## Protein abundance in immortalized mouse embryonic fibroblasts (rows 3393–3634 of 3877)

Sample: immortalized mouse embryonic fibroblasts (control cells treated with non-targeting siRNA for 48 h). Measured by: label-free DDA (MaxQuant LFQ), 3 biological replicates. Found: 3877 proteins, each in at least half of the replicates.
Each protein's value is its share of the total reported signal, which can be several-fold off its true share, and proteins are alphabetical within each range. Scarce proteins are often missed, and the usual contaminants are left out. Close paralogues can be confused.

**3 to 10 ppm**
Abcb7 (Iron-sulfur clusters transporter ABCB7, mitochondrial) [Q61102]; Acadsb (Short/branched chain specific acyl-CoA dehydrogenase, mitochondrial) [Q9DBL1]; Acap2 (Arf-GAP with coiled-coil, ANK repeat and PH domain-containing protein 2) [Q6ZQK5]; Ado (2-aminoethanethiol dioxygenase) [Q6PDY2]; Afap1 (Actin filament-associated protein 1) [Q80YS6]; Agk (Acylglycerol kinase, mitochondrial) [Q9ESW4]; Ahcyl2 (Putative adenosylhomocysteinase 3) [Q68FL4]; Akt2 (RAC-beta serine/threonine-protein kinase) [Q60823]; Alg2 (Alpha-1,3/1,6-mannosyltransferase ALG2) [Q9DBE8]; Ankmy2 (Ankyrin repeat and MYND domain-containing protein 2) [Q3TPE9]; Ankrd54 (Ankyrin repeat domain-containing protein 54) [Q91WK7]; Ap1s1/Ap1s2 (AP-1 complex subunit sigma-1A) [P61967]; Arfgef1 (Brefeldin A-inhibited guanine nucleotide-exchange protein 1) [G3X9K3]; Arhgap35 (Rho GTPase-activating protein 35) [Q91YM2]; Arid1a (AT-rich interactive domain-containing protein 1A) [A2BH40]; Arl8a (ADP-ribosylation factor-like protein 8A) [Q8VEH3]; Ascc1 (Activating signal cointegrator 1 complex subunit 1) [Q9D8Z1]; Atm (Serine-protein kinase ATM) [Q62388]; Atp6ap2 (Renin receptor) [Q9CYN9].
Atp7a (Copper-transporting ATPase 1) [Q64430]; Bcl10 (B-cell lymphoma/leukemia 10) [Q9Z0H7]; Bcr (Breakpoint cluster region protein) [Q6PAJ1]; Brat1 (Integrator complex assembly factor BRAT1) [Q8C3R1]; Ca13 (Carbonic anhydrase 13) [Q9D6N1]; Cacul1 (CDK2-associated and cullin domain-containing protein 1) [Q8R0X2]; Calcoco1 (Calcium-binding and coiled-coil domain-containing protein 1) [Q8CGU1]; Ccdc32 (Coiled-coil domain-containing protein 32) [Q8BS39]; Ccnl1 (Cyclin-L1) [Q52KE7]; Ccz1 (Vacuolar fusion protein CCZ1 homolog) [Q8C1Y8]; Cd34 (Hematopoietic progenitor cell antigen CD34) [Q64314]; Cdc20 (Cell division cycle protein 20 homolog) [Q9JJ66]; Cdc34 (Ubiquitin-conjugating enzyme E2 R1) [Q8CFI2]; Cdca3 (Cell division cycle-associated protein 3) [Q99M54]; Cfap20 (Cilia- and flagella-associated protein 20) [Q8BTU1]; Chkb (Choline/ethanolamine kinase) [O55229]; Commd5 (COMM domain-containing protein 5) [Q8R395]; Commd7 (COMM domain-containing protein 7) [Q8BG94]; Cst3 (Cystatin-C) [P21460].
Cstf2t (Cleavage stimulation factor subunit 2 tau variant) [Q8C7E9]; Cyth1 (Cytohesin-1) [Q9QX11]; Dcaf1 (DDB1- and CUL4-associated factor 1) [Q80TR8]; Dcp1a (mRNA-decapping enzyme 1A) [Q91YD3]; Dctd (Deoxycytidylate deaminase) [Q8K2D6]; Dctn6 (Dynactin subunit 6) [Q9WUB4]; Dcun1d5 (DCN1-like protein 5) [Q9CXV9]; Ddx51 (ATP-dependent RNA helicase DDX51) [Q6P9R1]; Denr (Density-regulated protein) [Q9CQJ6]; Dhrs13 (Dehydrogenase/reductase SDR family member 13) [Q5SS80]; Diablo (Diablo IAP-binding mitochondrial protein) [Q9JIQ3]; Dicer1 (Endoribonuclease Dicer) [Q8R418]; Dnajb6 (DnaJ homolog subfamily B member 6) [O54946]; Dph6 (Diphthine--ammonia ligase) [Q9CQ28]; Dpm3 (Dolichol-phosphate mannosyltransferase subunit 3) [Q9D1Q4]; Dpp7 (Dipeptidyl peptidase 2) [Q9ET22]; DSCC1 (Sister chromatid cohesion protein DCC1) [Q14AI0]; Dsn1 (Kinetochore-associated protein DSN1 homolog) [Q9CYC5]; Dtd1 (D-aminoacyl-tRNA deacylase 1) [Q9DD18].
Eif4enif1 (Eukaryotic translation initiation factor 4E transporter) [Q9EST3]; Ep400 (E1A-binding protein p400) [Q8CHI8]; Epb41 (Protein 4.1) [P48193]; Fbxo3 (F-box only protein 3) [Q9DC63]; Fbxw8 (F-box/WD repeat-containing protein 8) [Q8BIA4]; Fez2 (Fasciculation and elongation protein zeta-2) [Q6TYB5]; Fhod1 (FH1/FH2 domain-containing protein 1) [Q6P9Q4]; Fkbp15 (FK506-binding protein 15) [Q6P9Q6]; Fmnl1 (Formin-like protein 1) [Q9JL26]; Fmnl3 (Formin-like protein 3) [Q6ZPF4]; Foxp4 (Forkhead box protein P4) [Q9DBY0]; Frmd4a (FERM domain-containing protein 4A) [Q8BIE6]; Fut11 (GDP-fucose protein O-fucosyltransferase 4) [Q8BHC9]; Gabarap/Gabarapl1 (Gamma-aminobutyric acid receptor-associated protein) [Q9DCD6]; Gbp3 (Guanylate-binding protein 3) [Q61107]; Gdpd1 (Lysophospholipase D GDPD1) [Q9CRY7]; Gigyf1 (GRB10-interacting GYF protein 1) [Q99MR1]; Gins3 (DNA replication complex GINS protein PSF3) [Q9CY94]; Gna13 (Guanine nucleotide-binding protein subunit alpha-13) [P27601].
Gnb4 (Guanine nucleotide-binding protein subunit beta-4) [P29387]; Golph3 (Golgi phosphoprotein 3) [Q9CRA5]; Gsdmd (Gasdermin-D) [Q9D8T2]; Hdac3 (Histone deacetylase 3) [O88895]; Hibch (3-hydroxyisobutyryl-CoA hydrolase, mitochondrial) [Q8QZS1]; Ifit1 (Antiviral innate immune response effector IFIT1) [Q64282]; Inppl1 (Phosphatidylinositol 3,4,5-trisphosphate 5-phosphatase 2) [Q6P549]; Kctd10 (BTB/POZ domain-containing adapter for CUL3-mediated RhoA degradation protein 3) [Q922M3]; Kif21a (Kinesin-like protein KIF21A) [Q9QXL2]; Lancl2 (LanC-like protein 2) [Q9JJK2]; Lrch2 (Leucine-rich repeat and calponin homology domain-containing protein 2) [Q3UMG5]; Lrrc20 (Leucine-rich repeat-containing protein 20) [Q8CI70]; Lrrc58 (Leucine-rich repeat-containing protein 58) [Q3UGP9]; Lrrc8c (Volume-regulated anion channel subunit LRRC8C) [Q8R502]; Maea (E3 ubiquitin-protein transferase MAEA) [Q4VC33]; Magi3 (Membrane-associated guanylate kinase, WW and PDZ domain-containing protein 3) [Q9EQJ9]; Magt1 (Dolichyl-diphosphooligosaccharide--protein glycosyltransferase subunit MAGT1) [Q9CQY5]; Map2k7 (Dual specificity mitogen-activated protein kinase kinase 7) [Q8CE90]; Mapk9 (Mitogen-activated protein kinase 9) [Q9WTU6].
Mau2 (MAU2 chromatid cohesion factor homolog) [Q9D2X5]; Mecp2 (Methyl-CpG-binding protein 2) [Q9Z2D6]; Mecr (Enoyl-[acyl-carrier-protein] reductase, mitochondrial) [Q9DCS3]; Med22 (Mediator of RNA polymerase II transcription subunit 22) [Q62276]; Med28 (Mediator of RNA polymerase II transcription subunit 28) [Q920D3]; Med30 (Mediator of RNA polymerase II transcription subunit 30) [Q9CQI9]; Mff (Mitochondrial fission factor) [Q6PCP5]; Mme (Neprilysin) [Q61391]; Morc3 (MORC family CW-type zinc finger protein 3) [F7BJB9]; Mrpl19 (Large ribosomal subunit protein bL19m) [Q9D338]; Mrpl21 (Large ribosomal subunit protein bL21m) [Q9D1N9]; Mrpl33 (Large ribosomal subunit protein bL33m) [Q9CQP0]; Mrpl41 (Large ribosomal subunit protein mL41) [Q9CQN7]; Mrpl44 (Large ribosomal subunit protein mL44) [Q9CY73]; Mrpl49 (Large ribosomal subunit protein mL49) [Q9CQ40]; Mrpl53 (Large ribosomal subunit protein mL53) [Q9D1H8]; Mrpl54 (Large ribosomal subunit protein mL54) [Q9CPW3]; Mrpl9 (Large ribosomal subunit protein bL9m) [Q99N94]; Mrps10 (Small ribosomal subunit protein uS10m) [Q80ZK0].
Mrps17 (Small ribosomal subunit protein uS17m) [Q9CQE3]; Mrps18c (Small ribosomal subunit protein bS18m) [Q8R2L5]; Mrps30 (Large ribosomal subunit protein mL65) [Q9D0G0]; Mrtfb (Myocardin-related transcription factor B) [P59759]; Msi2 (RNA-binding protein Musashi homolog 2) [Q920Q6]; Msra (Mitochondrial peptide methionine sulfoxide reductase) [Q9D6Y7]; Mta3 (Metastasis-associated protein MTA3) [Q924K8]; Myo6 (Unconventional myosin-VI) [Q64331]; Naa30 (N-alpha-acetyltransferase 30) [Q8CES0]; Ncstn (Nicastrin) [P57716]; Nde1 (Nuclear distribution protein nudE homolog 1) [Q9CZA6]; Ndufa2 (NADH dehydrogenase [ubiquinone] 1 alpha subcomplex subunit 2) [Q9CQ75]; Ndufa6 (NADH dehydrogenase [ubiquinone] 1 alpha subcomplex subunit 6) [Q9CQZ5]; Ndufb4 (NADH dehydrogenase [ubiquinone] 1 beta subcomplex subunit 4) [Q9CQC7]; Nelfcd (Negative elongation factor D) [Q922L6]; Nhsl3 (NHS-like protein 3) [A2A7S8]; Nipsnap2 (Protein NipSnap homolog 2) [O55126]; Nom1 (Nucleolar MIF4G domain-containing protein 1) [Q3UFM5]; Nr3c1 (Glucocorticoid receptor) [P06537].
Nudt16l1 (Tudor-interacting repair regulator protein) [Q8VHN8]; Obsl1 (Obscurin-like protein 1) [D3YYU8]; P3h4 (Endoplasmic reticulum protein SC65) [Q8K2B0]; Pard3 (Partitioning defective 3 homolog) [Q99NH2]; Parp12 (Protein mono-ADP-ribosyltransferase PARP12) [Q8BZ20]; Parp2 (Poly [ADP-ribose] polymerase 2) [O88554]; Pbx1 (Pre-B-cell leukemia transcription factor 1) [P41778]; Pdhx (Pyruvate dehydrogenase protein X component, mitochondrial) [Q8BKZ9]; Pdlim2 (PDZ and LIM domain protein 2) [Q8R1G6]; Pex14 (Peroxisomal membrane protein PEX14) [Q9R0A0]; Pex39 (Peroxisomal biogenesis factor 39) [Q9D727]; Pip4k2b/Pip4k2a (Phosphatidylinositol 5-phosphate 4-kinase type-2 beta) [Q80XI4]; Pip5k1a (Phosphatidylinositol 4-phosphate 5-kinase type-1 alpha) [P70182]; Plaat3 (Phospholipase A and acyltransferase 3) [Q8R3U1]; Plaur (Urokinase plasminogen activator surface receptor) [P35456]; Plxna1 (Plexin-A1) [P70206]; Pmm1 (Phosphomannomutase 1) [O35621]; Poglut1 (Protein O-glucosyltransferase 1) [Q8BYB9]; Polr1e (DNA-directed RNA polymerase I subunit RPA49) [Q8K202].
Polr1h (DNA-directed RNA polymerase I subunit RPA12) [Q791N7]; Polr2g (DNA-directed RNA polymerase II subunit RPB7) [P62488]; Ppa2 (Inorganic pyrophosphatase 2, mitochondrial) [Q91VM9]; Ppip5k2 (Inositol hexakisphosphate and diphosphoinositol-pentakisphosphate kinase 2) [Q6ZQB6]; Ppt2 (Lysosomal thioesterase PPT2) [O35448]; Prkacb (cAMP-dependent protein kinase catalytic subunit beta) [P68181]; Prune2 (Protein prune homolog 2) [Q52KR3]; Ptgis (Prostacyclin synthase) [O35074]; Pxk (PX domain-containing protein kinase-like protein) [Q8BX57]; Q6PIU9 (Uncharacterized protein FLJ45252 homolog); Q9CQ90 (Uncharacterized protein C9orf85 homolog); Rab12 (Ras-related protein Rab-12) [P35283]; Rab4b (Ras-related protein Rab-4B) [Q91ZR1]; Ralgapb (Ral GTPase-activating protein subunit beta) [Q8BQZ4]; Rcor1 (REST corepressor 1) [Q8CFE3]; Rgs10 (Regulator of G-protein signaling 10) [Q9CQE5]; Rmnd5a (E3 ubiquitin-protein ligase RMND5A) [Q80YQ8]; Rngtt (mRNA-capping enzyme) [O55236]; Rp2 (Protein XRP2) [Q9EPK2].
Rpp38 (Ribonuclease P protein subunit p38) [Q80UU2]; Rps19bp1 (Active regulator of SIRT1) [Q8C6B9]; Rps6ka1 (Ribosomal protein S6 kinase alpha-1) [P18653]; Rpusd1 (RNA pseudouridylate synthase domain-containing protein 1) [Q8VCZ8]; Runx3/Runx2 (Runt-related transcription factor 3) [Q64131]; Rwdd4 (RWD domain-containing protein 4) [Q9CPR1]; Sc5d (Lathosterol oxidase) [O88822]; Scrn3 (Secernin-3) [Q3TMH2]; Sdf4 (45 kDa calcium-binding protein) [Q61112]; Sdhaf2 (Succinate dehydrogenase assembly factor 2, mitochondrial) [Q8C6I2]; Selenof (Selenoprotein F) [Q9ERR7]; Senp1 (Sentrin-specific protease 1) [P59110]; Senp3 (Sentrin-specific protease 3) [Q9EP97]; Sfswap (Splicing factor, suppressor of white-apricot homolog) [Q3USH5]; Sh3pxd2a (SH3 and PX domain-containing protein 2A) [O89032]; Slc27a4 (Long-chain fatty acid transport protein 4) [Q91VE0]; Slc30a7 (Zinc transporter 7) [Q9JKN1]; Slc7a6os (Probable RNA polymerase II nuclear localization protein SLC7A6OS) [Q7TPE5]; Smad5 (Mothers against decapentaplegic homolog 5) [P97454].
Spast (Spastin) [Q9QYY8]; Spin1 (Spindlin-1) [Q61142]; Spout1 (28S rRNA (uridine-N(3))-methyltransferase) [Q3UHX9]; Stambp (STAM-binding protein) [Q9CQ26]; Stk10 (Serine/threonine-protein kinase 10) [O55098]; Stx17 (Syntaxin-17) [Q9D0I4]; Stx4 (Syntaxin-4) [P70452]; Stxbp3 (Syntaxin-binding protein 3) [Q60770]; Syf2 (Pre-mRNA-splicing factor SYF2) [Q9D198]; Taf6 (Transcription initiation factor TFIID subunit 6) [Q62311]; Tax1bp1 (Tax1-binding protein 1 homolog) [Q3UKC1]; Tbc1d10a (TBC1 domain family member 10A) [P58802]; Tbc1d9b (TBC1 domain family member 9B) [Q5SVR0]; Tead1 (Transcriptional enhancer factor TEF-1) [P30051]; Tfdp1 (Transcription factor Dp-1) [Q08639]; Tgfb1i1 (Transforming growth factor beta-1-induced transcript 1 protein) [Q62219]; Tmem106b (Transmembrane protein 106B) [Q80X71]; Tmem120a (Transmembrane protein 120A) [Q8C1E7]; Tnfaip8 (Tumor necrosis factor alpha-induced protein 8) [Q921Z5].
Tns2 (Tensin-2) [Q8CGB6]; Tonsl (Tonsoku-like protein) [Q6NZL6]; Top3b (DNA topoisomerase 3-beta-1) [Q9Z321]; Trappc5 (Trafficking protein particle complex subunit 5) [Q9CQA1]; Triap1 (TP53-regulated inhibitor of apoptosis 1) [Q9D8Z2]; Trim33 (E3 ubiquitin-protein ligase TRIM33) [Q99PP7]; Trmt11 (tRNA (guanine(10)-N(2))-methyltransferase TRMT11) [Q9CWH5]; Trmt5 (tRNA (guanine(37)-N(1))-methyltransferase) [Q9D0C4]; Tsen34 (tRNA-splicing endonuclease subunit Sen34) [Q8BMZ5]; Ttc5 (Tetratricopeptide repeat protein 5) [Q99LG4]; Ttf2 (Transcription termination factor 2) [Q5NC05]; Tubgcp3 (Gamma-tubulin complex component 3) [P58854]; Tubgcp4 (Gamma-tubulin complex component 4) [Q9D4F8]; Ube4a (Ubiquitin conjugation factor E4 A) [E9Q735]; Ubr7 (Putative E3 ubiquitin-protein ligase UBR7) [Q8BU04]; Uimc1 (BRCA1-A complex subunit RAP80) [Q5U5Q9]; Uprt (Uracil phosphoribosyltransferase homolog) [B1AVZ0]; Usp34 (Ubiquitin carboxyl-terminal hydrolase 34) [Q6ZQ93]; Vma22 (Vacuolar ATPase assembly protein VMA22) [Q8VE99].
Vps33a (Vacuolar protein sorting-associated protein 33A) [Q9D2N9]; Vps37b (Vacuolar protein sorting-associated protein 37B) [Q8R0J7]; Vps37c (Vacuolar protein sorting-associated protein 37C) [Q8R105]; Wbp4 (WW domain-binding protein 4) [Q61048]; Wdr62 (WD repeat-containing protein 62) [Q3U3T8]; Yju2 (Splicing factor YJU2) [Q9D6J3]; Ythdc2 (3'-5' RNA helicase YTHDC2) [B2RR83]; Zc2hc1a (Zinc finger C2HC domain-containing protein 1A) [Q8BJH1]; Zc3h4 (Zinc finger CCCH domain-containing protein 4) [Q6ZPZ3]; Zfp91 (E3 ubiquitin-protein ligase ZFP91) [Q62511]; Zmiz1/Zmiz2 (Zinc finger MIZ domain-containing protein 1) [Q6P1E1]; Zmym2 (Zinc finger MYM-type protein 2) [Q9CU65]; Znf143/Znf76 (Zinc finger protein 143) [O70230]; Znf536 (Zinc finger protein 536) [Q8K083].